Drosophila melanogaster Wdr81 GH12955p

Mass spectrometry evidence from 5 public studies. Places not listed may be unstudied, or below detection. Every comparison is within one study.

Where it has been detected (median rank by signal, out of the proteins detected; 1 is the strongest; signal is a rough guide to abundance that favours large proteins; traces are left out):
* whole body	no. 2200 of 4400 (2 studies, 140 to 4200)
* head	no. 3900 of 6200 (2 studies, 3400 to 4400)
* prepupa	no. 4200 of 6900 (1 study)

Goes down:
* Fl(2)d knockdown vs lacZ control knockdown — Drosophila S2R+ cells — 1.6x (n=4)
* Lactobacillus recolonization vs germ-free — whole Drosophila melanogaster flies — 2.6x (n=3)
* Acetobacter recolonization vs germ-free — whole Drosophila melanogaster flies — 1.7x (n=3)